## Os01g0260700 (Os01g0260700 protein), Oryza sativa

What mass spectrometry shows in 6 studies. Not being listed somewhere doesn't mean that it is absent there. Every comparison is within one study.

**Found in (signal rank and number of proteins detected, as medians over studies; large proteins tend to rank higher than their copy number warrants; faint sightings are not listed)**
- leaf  #700 of 7700 (4 studies, 440 to 4100)
- seed  #670 of 6000 (1 study)
- shoot (Oryza sativa with Rhizoctonia solani)  #870 of 4300 (1 study)
- seedling  #880 of 4200 (1 study)
- shoot  #970 of 4300 (1 study)

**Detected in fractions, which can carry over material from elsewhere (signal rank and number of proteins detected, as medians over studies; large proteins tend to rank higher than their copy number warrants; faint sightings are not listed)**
- shoot, extracellular vesicles (Oryza sativa with Rhizoctonia solani)  #940 of 3300 (1 study)
- shoot, extracellular vesicles  #1000 of 3900 (1 study)